== Ift52, Intraflagellar transport 52 in Rattus norvegicus ==

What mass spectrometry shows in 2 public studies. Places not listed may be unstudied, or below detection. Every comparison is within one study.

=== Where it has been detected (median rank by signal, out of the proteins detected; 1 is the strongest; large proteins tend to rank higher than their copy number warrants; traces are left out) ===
* spermatids [#1200 of 4200 (1 study)]
* spermatocytes [#1200 of 4300 (1 study)]

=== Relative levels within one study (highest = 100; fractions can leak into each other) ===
* testis 100

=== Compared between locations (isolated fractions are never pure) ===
* Rattus norvegicus; testis vs kidney: quantified only in testis (n=4)